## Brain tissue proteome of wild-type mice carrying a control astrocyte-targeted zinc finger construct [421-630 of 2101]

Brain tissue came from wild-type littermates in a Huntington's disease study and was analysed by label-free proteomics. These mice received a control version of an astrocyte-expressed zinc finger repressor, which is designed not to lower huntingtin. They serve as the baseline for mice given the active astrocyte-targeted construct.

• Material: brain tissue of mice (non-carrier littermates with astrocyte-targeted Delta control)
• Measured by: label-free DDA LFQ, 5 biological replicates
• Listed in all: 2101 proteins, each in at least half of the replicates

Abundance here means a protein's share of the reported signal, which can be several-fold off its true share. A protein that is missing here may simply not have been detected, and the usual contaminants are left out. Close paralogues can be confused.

| symbol | accession | share (ppm) |
| --- | --- | --- |
| Cfl2 | P45591 | 450 |
| Synj1 | Q8CHC4 | 450 |
| Pafah1b1 | P63005 | 450 |
| Vcan | Q62059 | 450 |
| Rpl17 | Q9CPR4 | 450 |
| Snrpd2 | P62317 | 450 |
| Tardbp | Q921F2 | 440 |
| Mapre2 | Q8R001 | 440 |
| Tubb6 | Q922F4 | 440 |
| Pdhx | Q8BKZ9 | 440 |
| Etfb | Q9DCW4 | 440 |
| Ndufs4 | Q9CXZ1 | 440 |
| Rpl4 | Q9D8E6 | 440 |
| Eef2 | P58252 | 430 |
| Epb41l1 | Q9Z2H5 | 430 |
| Stip1 | Q60864 | 430 |
| Hdhd2 | Q3UGR5 | 430 |
| Me2 | Q99KE1 | 430 |
| Actn4 | P57780 | 430 |
| Ppfia3 | P60469 | 430 |
| Prrt2 | E9PUL5 | 430 |
| Gsto1 | O09131 | 430 |
| Rps19 | Q9CZX8 | 430 |
| Rtn3 | Q9ES97 | 430 |
| Pcbp2 | Q61990 | 420 |
| Phb1 | P67778 | 420 |
| App | P12023 | 420 |
| Mrpl2 | Q9D773 | 420 |
| Brk1 | Q91VR8 | 420 |
| H1-0 | P10922 | 420 |
| Eef1d | P57776 | 420 |
| Igsf8 | Q8R366 | 420 |
| St13 | Q99L47 | 420 |
| Ran | P62827 | 410 |
| Rps23 | P62267 | 410 |
| Rps3a | P97351 | 410 |
| Hsph1 | Q61699 | 410 |
| Cox7a2 | P48771 | 410 |
| Tmsb4x | P20065 | 410 |
| Apoa1 | Q00623 | 410 |
| Eif4h | Q9WUK2 | 410 |
| Lsamp | Q8BLK3 | 410 |
| Arglu1 | Q3UL36 | 410 |
| Rpl28 | P41105 | 410 |
| Ndufa9 | Q9DC69 | 410 |
| Ppp1r7 | Q3UM45 | 400 |
| Nrcam | Q810U4 | 400 |
| H2bu2/H2bc26 | Q9D2U9 | 400 |
| Dbi | P31786 | 400 |
| Txn | P10639 | 400 |
| Atp6v1d | P57746 | 400 |
| Ank3 | G5E8K5 | 400 |
| Hnrnpul2 | Q00PI9 | 400 |
| Ddt | O35215 | 400 |
| Rdx | P26043 | 400 |
| Dync1i1 | O88485 | 400 |
| G3bp2 | P97379 | 400 |
| Gas7 | Q60780 | 390 |
| Ogdh | Q60597 | 390 |
| Chmp4b | Q9D8B3 | 390 |
| Slc1a3 | P56564 | 390 |
| Kif5c | P28738 | 390 |
| Rpl31 | P62900 | 390 |
| Dlg4 | Q62108 | 390 |
| Atp2b1 | G5E829 | 390 |
| Prdx6 | O08709 | 390 |
| Cct5 | P80316 | 380 |
| Slc25a22 | Q9D6M3 | 380 |
| Dpysl4 | O35098 | 380 |
| Arpc1a | Q9R0Q6 | 380 |
| Etfa | Q99LC5 | 380 |
| Myef2 | Q8C854 | 380 |
| Atp6v1c1 | Q9Z1G3 | 380 |
| Ahcyl1 | Q80SW1 | 380 |
| Mpp3 | O88910 | 370 |
| Ssb | P32067 | 370 |
| Uba1 | Q02053 | 370 |
| Apoe | P08226 | 370 |
| Cap2 | Q9CYT6 | 370 |
| Atp6v0a1 | Q9Z1G4 | 370 |
| Dclk1 | Q9JLM8 | 370 |
| Rpl3 | P27659 | 370 |
| Cttn | Q60598 | 370 |
| Timm9 | Q9WV98 | 370 |
| Caskin1 | Q6P9K8 | 370 |
| Gng2 | P63213 | 360 |
| Klc1 | O88447 | 360 |
| Txnrd1 | Q9JMH6 | 360 |
| Cltb | Q6IRU5 | 360 |
| Srsf1 | Q6PDM2 | 360 |
| Map4 | P27546 | 360 |
| Ppp1cb | P62141 | 360 |
| P4hb | P09103 | 360 |
| Crip2 | Q9DCT8 | 350 |
| Ap2m1 | P84091 | 350 |
| Mapre1 | Q61166 | 350 |
| Arpc2 | Q9CVB6 | 350 |
| Ptpa | P58389 | 350 |
| Ntm | Q99PJ0 | 350 |
| Pak1 | O88643 | 350 |
| Srsf4 | Q8VE97 | 350 |
| Pabpc1 | P29341 | 350 |
| Ndufs6 | P52503 | 340 |
| Ppp1r12a | Q9DBR7 | 340 |
| Rhob | P62746 | 340 |
| Ndrg1 | Q62433 | 340 |
| Cplx2 | P84086 | 340 |
| Strn | O55106 | 340 |
| Tomm70 | Q9CZW5 | 340 |
| Uchl3/Uchl4 | Q9JKB1 | 340 |
| Bclaf1 | Q8K019 | 340 |
| Dlgap3 | Q6PFD5 | 340 |
| Anxa6 | P14824 | 340 |
| Ppa1 | Q9D819 | 340 |
| Cotl1 | Q9CQI6 | 340 |
| Prep | Q9QUR6 | 330 |
| Macf1 | Q9QXZ0 | 330 |
| Ctsb | P10605 | 330 |
| Pcmt1 | P23506 | 330 |
| Denr | Q9CQJ6 | 330 |
| Cyc1 | Q9D0M3 | 330 |
| Actr3 | Q99JY9 | 330 |
| Arf5 | P84084 | 330 |
| Cox5a | P12787 | 330 |
| Rpl7a | P12970 | 330 |
| Wasf3 | Q8VHI6 | 330 |
| Snx12 | O70493 | 330 |
| Tpd52 | Q62393 | 330 |
| Iqsec1 | Q8R0S2 | 330 |
| Pitpna | P53810 | 320 |
| Glo1 | Q9CPU0 | 320 |
| Ndufa12 | Q7TMF3 | 320 |
| Rpl19 | P84099 | 320 |
| Me3 | Q8BMF3 | 320 |
| Prps1 | Q9D7G0 | 320 |
| Dlat | Q8BMF4 | 320 |
| Rpl34 | Q9D1R9 | 320 |
| Dctn1 | O08788 | 320 |
| Plec | Q9QXS1 | 320 |
| Rtn4 | Q99P72 | 320 |
| Skp1 | Q9WTX5 | 320 |
| Ndufa7 | Q9Z1P6 | 320 |
| Psmb7 | P70195 | 320 |
| Dnm2 | P39054 | 320 |
| Rpl5 | P47962 | 320 |
| Cisd1 | Q91WS0 | 320 |
| Opa1 | P58281 | 320 |
| Akr1b1 | P45376 | 320 |
| Rpl37a | P61514 | 310 |
| Hsbp1 | Q9CQZ1 | 310 |
| Rpl27 | P61358 | 310 |
| Ezr | P26040 | 310 |
| Grb2 | Q60631 | 310 |
| Hsp90b1 | P08113 | 310 |
| Sgip1 | Q8VD37 | 310 |
| Vps4a | Q8VEJ9 | 310 |
| Pip4k2b | Q80XI4 | 310 |
| Guk1 | Q64520 | 310 |
| Rpl7 | P14148 | 310 |
| Rps17 | P63276 | 310 |
| Prnp | P04925 | 310 |
| Mical3 | Q8CJ19 | 300 |
| Eef1b | O70251 | 300 |
| Mapk1 | P63085 | 300 |
| Uqcrh | P99028 | 300 |
| Rpl15 | Q9CZM2 | 300 |
| Rtcb | Q99LF4 | 300 |
| Nfs1 | Q9Z1J3 | 300 |
| Dnajc7 | Q9QYI3 | 300 |
| Lmnb1 | P14733 | 300 |
| Clip2 | Q9Z0H8 | 300 |
| Sorbs2 | Q3UTJ2 | 300 |
| Skt | A2AQ25 | 300 |
| Chchd3 | Q9CRB9 | 300 |
| Prdx4 | O08807 | 300 |
| Phyhipl | Q8BGT8 | 300 |
| Gripap1 | Q8VD04 | 300 |
| L1cam | P11627 | 300 |
| Ccdc177 | Q3UHB8 | 290 |
| Gsr | P47791 | 290 |
| Psma7 | Q9Z2U0 | 290 |
| Txnl1 | Q8CDN6 | 290 |
| Rab10 | P61027 | 290 |
| Pfn1 | P62962 | 290 |
| Rplp0 | P14869 | 290 |
| Srsf7 | Q8BL97 | 290 |
| Rab2a | P53994 | 290 |
| Ptpn5 | P54830 | 290 |
| Slk | O54988 | 290 |
| Rhoa | Q9QUI0 | 290 |
| Gdi2 | Q61598 | 290 |
| Erc1 | Q99MI1 | 290 |
| Ndufb9 | Q9CQJ8 | 280 |
| Atp5mg | Q9CPQ8 | 280 |
| Epb41l2 | O70318 | 280 |
| Myl6 | Q60605 | 280 |
| Dnajc5 | P60904 | 280 |
| Cnrip1 | Q5M8N0 | 280 |
| Ndrg2 | Q9QYG0 | 280 |
| Sgtb | Q8VD33 | 280 |
| Elob | P62869 | 280 |
| Luc7l2 | Q7TNC4 | 280 |
| Appl1 | Q8K3H0 | 280 |
| Hspa2 | P17156 | 280 |
| Ermn | Q5EBJ4 | 280 |
| Hadha | Q8BMS1 | 280 |
| Pcbp1 | P60335 | 280 |
| Eif4a2 | P10630 | 280 |
| Coro2b | Q8BH44 | 280 |
| Acot13 | Q9CQR4 | 280 |